## CELE_F53B6.4 (Major sperm protein) in Caenorhabditis elegans

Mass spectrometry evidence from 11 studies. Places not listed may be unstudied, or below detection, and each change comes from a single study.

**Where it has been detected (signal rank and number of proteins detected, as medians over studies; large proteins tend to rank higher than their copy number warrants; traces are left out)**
• adult worm: rank 1000 of 2100 (1 study)
• whole organism: rank 1900 of 4500 (3 studies, 1800 to 2200)
• whole body: rank 2700 of 5100 (3 studies, 1600 to 2800)
• young adult: rank 2900 of 5400 (1 study)
• whole animal: rank 3200 of 5500 (2 studies, 2900 to 3600)

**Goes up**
• adult day 10 vs adult day 5 — single whole adult Caenorhabditis elegans worms — quantified only in Day 10 (n=10)

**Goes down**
• adult day 5 vs adult day 1 — single whole adult Caenorhabditis elegans worms — quantified only in Day 1 (n=11)
• ufd-3 mutant vs wild type — whole Caenorhabditis elegans worms — 1.5x (n=3)

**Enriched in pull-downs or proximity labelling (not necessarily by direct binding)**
• unmodified C RNA bait vs beads only — streptavidin bead pull-downs from gravid adult Caenorhabditis elegans lysate — quantified only in unmodified C (n=3)